# SAUSA300_1786 ABC transporter, ATP-binding protein EcsA, Staphylococcus aureus

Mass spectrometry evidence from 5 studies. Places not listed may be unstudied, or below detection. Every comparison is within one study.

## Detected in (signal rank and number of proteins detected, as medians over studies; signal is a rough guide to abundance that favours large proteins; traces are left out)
cultured cells: rank 740 of 1900 (3 studies, 730 to 800)

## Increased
Staphylococcus aureus USA300 LAC wild-type cells grown in TSB | 500 µM 2,2-dipyridyl (6 h) vs untreated | 1.9-fold (n=3)
Staphylococcus aureus USA300 JE2 cultures in BHI broth | cefazolin (16 µg/mL) vs untreated | 1.6-fold (n=3)